Protein abundance in soleus muscle biopsies from young and older men, trained and untrained [1-198 of 3565]

Biopsies were taken from the left soleus muscle of healthy adult men: young and older men who were either physically inactive or power-trained athletes. Cryo-sections of the frozen biopsies were lysed and their proteins measured by label-free data-independent mass spectrometry. The soleus is a postural calf muscle made up mostly of slow-twitch, oxidative fibres. All participants are pooled here.

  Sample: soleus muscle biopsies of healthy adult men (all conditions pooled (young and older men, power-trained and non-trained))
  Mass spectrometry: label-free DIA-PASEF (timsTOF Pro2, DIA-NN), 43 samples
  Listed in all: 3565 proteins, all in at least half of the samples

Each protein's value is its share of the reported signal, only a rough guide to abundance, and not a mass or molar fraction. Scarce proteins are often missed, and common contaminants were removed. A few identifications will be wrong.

  Troponin I, slow skeletal muscle (TNNI1) [P19237]; 17000 ppm
  Creatine kinase M-type (CKM) [P06732]; 15000 ppm
  Alpha-actinin-2 (ACTN2) [P35609]; 14000 ppm
  Myosin-7 (MYH7) [P12883]; 14000 ppm
  ATP synthase F(1) complex subunit beta, mitochondrial (ATP5F1B) [P06576]; 13000 ppm
  Troponin T, slow skeletal muscle (TNNT1) [P13805]; 13000 ppm
  Fructose-bisphosphate aldolase A (ALDOA) [P04075]; 11000 ppm
  Tropomyosin beta chain (TPM2) [P07951]; 11000 ppm
  Myosin light chain 3 (MYL3) [P08590]; 11000 ppm
  Carbonic anhydrase 3 (CA3) [P07451]; 10000 ppm
  Glyceraldehyde-3-phosphate dehydrogenase (GAPDH) [P04406]; 9400 ppm
  Triosephosphate isomerase (TPI1) [P60174]; 8900 ppm
  Sarcoplasmic/endoplasmic reticulum calcium ATPase 2 (ATP2A2) [P16615]; 8800 ppm
  Tropomyosin alpha-1 chain (TPM1) [P09493]; 8700 ppm
  Myosin-binding protein C, slow-type (MYBPC1) [Q00872]; 8600 ppm
  Myosin-2 (MYH2) [Q9UKX2]; 8500 ppm
  Glycogen phosphorylase, muscle form (PYGM) [P11217]; 8400 ppm
  ATP synthase F(1) complex subunit alpha, mitochondrial (ATP5F1A) [P25705]; 7800 ppm
  Beta-enolase (ENO3) [P13929]; 7800 ppm
  Creatine kinase S-type, mitochondrial (CKMT2) [P17540]; 7600 ppm
  Tropomyosin alpha-3 chain (TPM3) [P06753]; 7400 ppm
  Myosin regulatory light chain 2, ventricular/cardiac muscle isoform (MYL2) [P10916]; 7400 ppm
  Myosin light chain 1/3, skeletal muscle isoform (MYL1) [P05976]; 7200 ppm
  Troponin C, slow skeletal and cardiac muscles (TNNC1) [P63316]; 7000 ppm
  Myoglobin (MB) [P02144]; 6800 ppm
  Isocitrate dehydrogenase [NADP], mitochondrial (IDH2) [P48735]; 6700 ppm
  Myozenin-1 (MYOZ1) [Q9NP98]; 6500 ppm
  Malate dehydrogenase, mitochondrial (MDH2) [P40926]; 6400 ppm
  Desmin (DES) [P17661]; 6200 ppm
  Troponin T, fast skeletal muscle (TNNT3) [P45378]; 6100 ppm
  ATP synthase peripheral stalk subunit OSCP, mitochondrial (ATP5PO) [P48047]; 5900 ppm
  Cytochrome c oxidase subunit 2 (MT-CO2) [P00403]; 5900 ppm
  Aspartate aminotransferase, mitochondrial (GOT2) [P00505]; 5800 ppm
  Histone H4 (H4C1) [P62805]; 5700 ppm
  Peroxiredoxin-6 (PRDX6) [P30041]; 5700 ppm
  Adenylate kinase isoenzyme 1 (AK1) [P00568]; 5600 ppm
  Phosphatidylethanolamine-binding protein 1 (PEBP1) [P30086]; 5300 ppm
  Myotilin (MYOT) [Q9UBF9]; 5300 ppm
  Pyruvate kinase PKM (PKM) [P14618]; 5200 ppm
  Fatty acid-binding protein, heart (FABP3) [P05413]; 5200 ppm
  L-lactate dehydrogenase A chain (LDHA) [P00338]; 5200 ppm
  PDZ and LIM domain protein 5 (PDLIM5) [Q96HC4]; 5100 ppm
  Solute carrier family 25 member 3 (SLC25A3) [Q00325]; 5100 ppm
  Myomesin-2 (MYOM2) [P54296]; 4900 ppm
  L-lactate dehydrogenase B chain (LDHB) [P07195]; 4800 ppm
  Aspartate aminotransferase, cytoplasmic (GOT1) [P17174]; 4700 ppm
  Aconitate hydratase, mitochondrial (ACO2) [Q99798]; 4700 ppm
  Kelch-like protein 41 (KLHL41) [O60662]; 4600 ppm
  ADP/ATP translocase 1 (SLC25A4) [P12235]; 4300 ppm
  Alpha-crystallin B chain (CRYAB) [P02511]; 4100 ppm
  LIM domain-binding protein 3 (LDB3) [O75112]; 4100 ppm
  Actin, alpha skeletal muscle (ACTA1) [P68133]; 4100 ppm
  Phosphoglycerate kinase 1 (PGK1) [P00558]; 3900 ppm
  ATP-dependent 6-phosphofructokinase, muscle type (PFKM) [P08237]; 3800 ppm
  Heat shock protein beta-1 (HSPB1) [P04792]; 3800 ppm
  Elongation factor 1-alpha 2 (EEF1A2) [Q05639]; 3800 ppm
  Troponin C, skeletal muscle (TNNC2) [P02585]; 3800 ppm
  Nebulin (NEB) [P20929]; 3700 ppm
  Creatine kinase B-type (CKB) [P12277]; 3700 ppm
  Filamin-C (FLNC) [Q14315]; 3700 ppm
  Myomesin-1 (MYOM1) [P52179]; 3600 ppm
  Phosphoglucomutase-1 (PGM1) [P36871]; 3600 ppm
  14-3-3 protein gamma (YWHAG) [P61981]; 3600 ppm
  Cytochrome b-c1 complex subunit 1, mitochondrial (UQCRC1) [P31930]; 3500 ppm
  Troponin I, fast skeletal muscle (TNNI2) [P48788]; 3500 ppm
  Acetyl-CoA acetyltransferase, mitochondrial (ACAT1) [P24752]; 3400 ppm
  Hemoglobin subunit alpha (HBA1) [P69905]; 3200 ppm
  Calsequestrin-1 (CASQ1) [P31415]; 3200 ppm
  Immunoglobulin heavy constant gamma 1 (IGHG1) [P01857]; 3200 ppm
  ATP synthase peripheral stalk subunit b, mitochondrial (ATP5PB) [P24539]; 3100 ppm
  Cysteine and glycine-rich protein 3 (CSRP3) [P50461]; 3100 ppm
  Cytochrome c oxidase subunit 4 isoform 1, mitochondrial (COX4I1) [P13073]; 2900 ppm
  PDZ and LIM domain protein 3 (PDLIM3) [Q53GG5]; 2900 ppm
  Trifunctional enzyme subunit beta, mitochondrial (HADHB) [P55084]; 2900 ppm
  Sarcalumenin (SRL) [Q86TD4]; 2900 ppm
  ATP synthase F(1) complex subunit gamma, mitochondrial (ATP5F1C) [P36542]; 2800 ppm
  Glucose-6-phosphate isomerase (GPI) [P06744]; 2800 ppm
  Cytochrome c (CYCS) [P99999]; 2800 ppm
  Phosphoglycerate mutase 2 (PGAM2) [P15259]; 2700 ppm
  Delta(3,5)-Delta(2,4)-dienoyl-CoA isomerase, mitochondrial (ECH1) [Q13011]; 2600 ppm
  ATP synthase F(0) complex subunit g, mitochondrial (ATP5MG) [O75964]; 2500 ppm
  Hydroxyacyl-coenzyme A dehydrogenase, mitochondrial (HADH) [Q16836]; 2500 ppm
  Tubulin alpha-4A chain (TUBA4A) [P68366]; 2500 ppm
  Citrate synthase, mitochondrial (CS) [O75390]; 2500 ppm
  Thioredoxin-dependent peroxide reductase, mitochondrial (PRDX3) [P30048]; 2500 ppm
  Non-selective voltage-gated ion channel VDAC1 (VDAC1) [P21796]; 2400 ppm
  Trifunctional enzyme subunit alpha, mitochondrial (HADHA) [P40939]; 2300 ppm
  Alpha-enolase (ENO1) [P06733]; 2300 ppm
  Malate dehydrogenase, cytoplasmic (MDH1) [P40925]; 2300 ppm
  Protein unc-45 homolog B (UNC45B) [Q8IWX7]; 2300 ppm
  Heat shock cognate 71 kDa protein (HSPA8) [P11142]; 2300 ppm
  Titin (TTN) [Q8WZ42]; 2300 ppm
  Cytochrome b-c1 complex subunit 2, mitochondrial (UQCRC2) [P22695]; 2100 ppm
  Protein NipSnap homolog 2 (NIPSNAP2) [O75323]; 2100 ppm
  Cofilin-2 (CFL2) [Q9Y281]; 2000 ppm
  Atypical kinase COQ8A, mitochondrial (COQ8A) [Q8NI60]; 2000 ppm
  Dihydrolipoyllysine-residue succinyltransferase component of 2-oxoglutarate dehydrogenase complex, mitochondrial (DLST) [P36957]; 2000 ppm
  Mitochondrial 2-oxoglutarate/malate carrier protein (SLC25A11) [Q02978]; 2000 ppm
  Hemoglobin subunit beta (HBB) [P68871]; 2000 ppm
  Very long-chain specific acyl-CoA dehydrogenase, mitochondrial (ACADVL) [P49748]; 2000 ppm
  Medium-chain specific acyl-CoA dehydrogenase, mitochondrial (ACADM) [P11310]; 2000 ppm
  Peroxiredoxin-2 (PRDX2) [P32119]; 2000 ppm
  Calsequestrin-2 (CASQ2) [O14958]; 1900 ppm
  NADH dehydrogenase [ubiquinone] 1 alpha subcomplex subunit 9, mitochondrial (NDUFA9) [Q16795]; 1900 ppm
  Electron transfer flavoprotein subunit alpha, mitochondrial (ETFA) [P13804]; 1900 ppm
  Carbonic anhydrase 1 (CA1) [P00915]; 1900 ppm
  14-3-3 protein epsilon (YWHAE) [P62258]; 1900 ppm
  Fumarate hydratase, mitochondrial (FH) [P07954]; 1900 ppm
  Myosin-8 (MYH8) [P13535]; 1800 ppm
  Tropomyosin alpha-4 chain (TPM4) [P67936]; 1800 ppm
  Sarcoplasmic/endoplasmic reticulum calcium ATPase 1 (ATP2A1) [O14983]; 1800 ppm
  Elongation factor Tu, mitochondrial (TUFM) [P49411]; 1800 ppm
  Protein-arginine deiminase type-2 (PADI2) [Q9Y2J8]; 1800 ppm
  Histone-lysine N-methyltransferase SMYD1 (SMYD1) [Q8NB12]; 1700 ppm
  Myosin-13 (MYH13) [Q9UKX3]; 1700 ppm
  NADH-ubiquinone oxidoreductase 75 kDa subunit, mitochondrial (NDUFS1) [P28331]; 1700 ppm
  Dihydrolipoyl dehydrogenase, mitochondrial (DLD) [P09622]; 1700 ppm
  NADH-cytochrome b5 reductase 1 (CYB5R1) [Q9UHQ9]; 1700 ppm
  NADH dehydrogenase [ubiquinone] iron-sulfur protein 3, mitochondrial (NDUFS3) [O75489]; 1700 ppm
  Electron transfer flavoprotein subunit beta (ETFB) [P38117]; 1700 ppm
  Cytochrome b-c1 complex subunit 9 (UQCR10) [Q9UDW1]; 1700 ppm
  Heat shock protein 75 kDa, mitochondrial (TRAP1) [Q12931]; 1700 ppm
  Non-selective voltage-gated ion channel VDAC2 (VDAC2) [P45880]; 1700 ppm
  Superoxide dismutase [Mn], mitochondrial (SOD2) [P04179]; 1600 ppm
  UTP--glucose-1-phosphate uridylyltransferase (UGP2) [Q16851]; 1600 ppm
  LIM and cysteine-rich domains protein 1 (LMCD1) [Q9NZU5]; 1600 ppm
  Tripartite motif-containing protein 72 (TRIM72) [Q6ZMU5]; 1500 ppm
  Annexin A6 (ANXA6) [P08133]; 1500 ppm
  Glycerol-3-phosphate dehydrogenase [NAD(+)], cytoplasmic (GPD1) [P21695]; 1500 ppm
  Adenylosuccinate synthetase isozyme 1 (ADSS1) [Q8N142]; 1500 ppm
  Serotransferrin (TF) [P02787]; 1500 ppm
  C->U-editing enzyme APOBEC-2 (APOBEC2) [Q9Y235]; 1400 ppm
  Myosin light chain 6B (MYL6B) [P14649]; 1400 ppm
  Long-chain-fatty-acid--CoA ligase 1 (ACSL1) [P33121]; 1400 ppm
  Cytochrome c oxidase subunit 7A1, mitochondrial (COX7A1) [P24310]; 1400 ppm, found in 40 of 43
  2,4-dienoyl-CoA reductase [(3E)-enoyl-CoA-producing], mitochondrial (DECR1) [Q16698]; 1400 ppm
  Myomesin-3 (MYOM3) [Q5VTT5]; 1400 ppm
  Carnitine O-acetyltransferase (CRAT) [P43155]; 1400 ppm
  Sarcoplasmic reticulum histidine-rich calcium-binding protein (HRC) [P23327]; 1400 ppm
  NAD(P) transhydrogenase, mitochondrial (NNT) [Q13423]; 1400 ppm
  Elongation factor 1-gamma (EEF1G) [P26641]; 1400 ppm
  14-3-3 protein sigma (SFN) [P31947]; 1400 ppm, found in 40 of 43
  X-ray repair cross-complementing protein 6 (XRCC6) [P12956]; 1400 ppm
  MICOS complex subunit MIC60 (IMMT) [Q16891]; 1400 ppm
  Pyruvate dehydrogenase E1 component subunit alpha, somatic form, mitochondrial (PDHA1) [P08559]; 1300 ppm
  Vimentin (VIM) [P08670]; 1300 ppm
  Parkinson disease protein 7 (PARK7) [Q99497]; 1300 ppm
  Apolipoprotein A-I (APOA1) [P02647]; 1300 ppm
  Plectin (PLEC) [Q15149]; 1300 ppm
  Profilin-1 (PFN1) [P07737]; 1300 ppm
  Immunoglobulin heavy constant gamma 2 (IGHG2) [P01859]; 1300 ppm
  Pyruvate dehydrogenase E1 component subunit beta, mitochondrial (PDHB) [P11177]; 1200 ppm
  S-formylglutathione hydrolase (ESD) [P10768]; 1200 ppm
  Glycogen debranching enzyme (AGL) [P35573]; 1200 ppm
  Reticulon-2 (RTN2) [O75298]; 1200 ppm
  Ankyrin repeat domain-containing protein 2 (ANKRD2) [Q9GZV1]; 1200 ppm
  Stress-70 protein, mitochondrial (HSPA9) [P38646]; 1200 ppm
  NADH dehydrogenase [ubiquinone] 1 beta subcomplex subunit 10 (NDUFB10) [O96000]; 1200 ppm
  NADH dehydrogenase [ubiquinone] flavoprotein 2, mitochondrial (NDUFV2) [P19404]; 1200 ppm
  Dihydrolipoyllysine-residue acetyltransferase component of pyruvate dehydrogenase complex, mitochondrial (DLAT) [P10515]; 1200 ppm
  N-alpha-acetyltransferase 15, NatA auxiliary subunit (NAA15) [Q9BXJ9]; 1200 ppm
  Tubulin beta chain (TUBB) [P07437]; 1100 ppm
  ATP synthase F(0) complex subunit a (MT-ATP6) [P00846]; 1100 ppm, found in 41 of 43
  NADH dehydrogenase [ubiquinone] flavoprotein 1, mitochondrial (NDUFV1) [P49821]; 1100 ppm
  2-oxoglutarate dehydrogenase complex component E1 (OGDH) [Q02218]; 1100 ppm
  GTP:AMP phosphotransferase AK3, mitochondrial (AK3) [Q9UIJ7]; 1100 ppm
  Carboxymethylenebutenolidase homolog (CMBL) [Q96DG6]; 1100 ppm
  Glycogen phosphorylase, brain form (PYGB) [P11216]; 1100 ppm
  Myozenin-3 (MYOZ3) [Q8TDC0]; 1100 ppm
  Myosin-14 (MYH14) [Q7Z406]; 1100 ppm
  60 kDa heat shock protein, mitochondrial (HSPD1) [P10809]; 1100 ppm
  Glycogenin-1 (GYG1) [P46976]; 1100 ppm
  Collagen alpha-3(VI) chain (COL6A3) [P12111]; 1100 ppm
  Aldo-keto reductase family 1 member B1 (AKR1B1) [P15121]; 1100 ppm
  Alpha-actinin-3 (ACTN3) [Q08043]; 1100 ppm
  Fructose-1,6-bisphosphatase isozyme 2 (FBP2) [O00757]; 1100 ppm
  Cytochrome c oxidase subunit 6C (COX6C) [P09669]; 1100 ppm
  Myosin-4 (MYH4) [Q9Y623]; 1000 ppm
  Glutathione S-transferase omega-1 (GSTO1) [P78417]; 1000 ppm
  ATP synthase F(0) complex subunit k, mitochondrial (ATP5MK) [Q96IX5]; 1000 ppm
  Carbonic anhydrase 2 (CA2) [P00918]; 1000 ppm
  Electrogenic aspartate/glutamate antiporter SLC25A12, mitochondrial (SLC25A12) [O75746]; 1000 ppm
  Reticulon-4 (RTN4) [Q9NQC3]; 1000 ppm
  Kelch-like protein 40 (KLHL40) [Q2TBA0]; 1000 ppm
  Heat shock protein beta-7 (HSPB7) [Q9UBY9]; 980 ppm
  Cullin-associated NEDD8-dissociated protein 1 (CAND1) [Q86VP6]; 970 ppm
  Alpha-actinin-4 (ACTN4) [O43707]; 970 ppm
  Succinate dehydrogenase [ubiquinone] iron-sulfur subunit, mitochondrial (SDHB) [P21912]; 960 ppm
  Succinate--CoA ligase [ADP-forming] subunit beta, mitochondrial (SUCLA2) [Q9P2R7]; 950 ppm
  Gelsolin (GSN) [P06396]; 950 ppm
  Myozenin-2 (MYOZ2) [Q9NPC6]; 940 ppm
  Non-selective voltage-gated ion channel VDAC3 (VDAC3) [Q9Y277]; 940 ppm
  Prelamin-A/C (LMNA) [P02545]; 940 ppm
  Flavin reductase (NADPH) (BLVRB) [P30043]; 940 ppm
  NADH dehydrogenase [ubiquinone] iron-sulfur protein 5 (NDUFS5) [O43920]; 940 ppm
  ATP synthase peripheral stalk subunit d, mitochondrial (ATP5PD) [O75947]; 930 ppm
  NADH dehydrogenase [ubiquinone] iron-sulfur protein 2, mitochondrial (NDUFS2) [O75306]; 930 ppm
  Transitional endoplasmic reticulum ATPase (VCP) [P55072]; 930 ppm

Slow-fibre isoforms lead the list, including slow troponin I and T, beta-myosin heavy chain (MYH7) and slow myosin-binding protein C, which fits the slow-twitch character of the soleus. Fast isoforms such as MYH2 and fast troponin T are also present, reflecting its minority of type II fibres. Mitochondrial enzymes and myoglobin rank high, consistent with oxidative metabolism. Values are each protein's share of the total measured signal, not absolute amounts.